Title: Dmel\CG4669 FI09606p in Drosophila melanogaster [Q9VRK6]

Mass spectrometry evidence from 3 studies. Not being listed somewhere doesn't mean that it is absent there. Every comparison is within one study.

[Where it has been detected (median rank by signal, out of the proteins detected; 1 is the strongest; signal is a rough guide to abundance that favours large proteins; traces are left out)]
- testis; no. 810 of 5700 (1 study)
- female reproductive tract; no. 690 of 1700 (1 study)

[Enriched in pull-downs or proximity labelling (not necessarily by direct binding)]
- streptavidin pull-downs from testes lysates of Drosophila expressing GFP nanobody-TurboID; Cmb:GFP with GFP nanobody-TurboID vs flies without Cmb:GFP: quantified only in Cmb:GFP (n=3)